Title: 2-oxoglutarate and iron-dependent oxygenase domain-containing protein 3 (Ogfod3) in Rattus norvegicus

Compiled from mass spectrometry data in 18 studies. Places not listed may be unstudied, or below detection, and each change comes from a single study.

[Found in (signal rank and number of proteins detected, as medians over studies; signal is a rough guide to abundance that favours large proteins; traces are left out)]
* INS-1 832/13 cells; rank 1100 of 3200 (1 study)
* atrial cardiomyocytes; rank 1300 of 4400 (1 study)
* INS-1E cells; rank 2100 of 10000 (1 study)
* glomerulus; rank 2900 of 6200 (1 study)
* liver; rank 2500 of 4600 (3 studies, 2000 to 2700)
* kidney; rank 3300 of 7600 (2 studies, 2200 to 4400)
* R28 cells; rank 2600 of 4200 (1 study)
* kidney tubules; rank 3200 of 5900 (1 study)
* cultured neuronal cells; rank 3700 of 6300 (1 study)
* cardiomyocytes; rank 3500 of 5500 (1 study)
* bone marrow mesenchymal stromal cells; rank 4600 of 7300 (1 study)
* heart; rank 4500 of 6700 (1 study)
* primitive heart tube; rank 4700 of 7100 (1 study)

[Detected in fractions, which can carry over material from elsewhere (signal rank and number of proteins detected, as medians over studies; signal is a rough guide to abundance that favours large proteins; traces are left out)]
* L6 myoblasts, membranes; rank 930 of 6200 (1 study)
* INS-1E cells, membranes; rank 1300 of 9300 (1 study)
* INS-1E cells, nucleus; rank 2000 of 9300 (1 study)

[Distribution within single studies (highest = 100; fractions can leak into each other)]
* fractions of INS-1E cells: membranes 100, nucleus 70, whole 58

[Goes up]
* colonic epithelial cells isolated from male Wistar Munich rats | bile acid diet (1% w/w, 10 days) vs control diet | 1.3x (n=5)

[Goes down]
* angiotumoroids of primary rat breast tumor cells co-cultured with adipose-derived microvascular fragments in low-attachment culture vs spheroids of rat adipose-derived microvascular fragments grown in low-attachment culture | angiotumoroid (tumor cells plus microvascular fragments) vs microvascular fragment spheroid | quantified only in MVF spheroid (n=4)
* rat INS-1E insulinoma cells | thapsigargin 200 nM (24 h) vs untreated | 1.4x (n=2)